## DCBLD2, Discoidin, CUB and LCCL domain containing 2, Chlorocebus sabaeus

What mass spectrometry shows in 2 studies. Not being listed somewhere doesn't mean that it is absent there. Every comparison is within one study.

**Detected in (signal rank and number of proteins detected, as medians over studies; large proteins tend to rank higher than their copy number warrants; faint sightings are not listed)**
* Vero E6 cells: rank 3200 of 6100 (1 study)
* Vero E6 cells (Chlorocebus sabaeus with Severe acute respiratory syndrome coronavirus 2): rank 3400 of 6100 (1 study)
* COS-7 cells: rank 4400 of 7900 (1 study)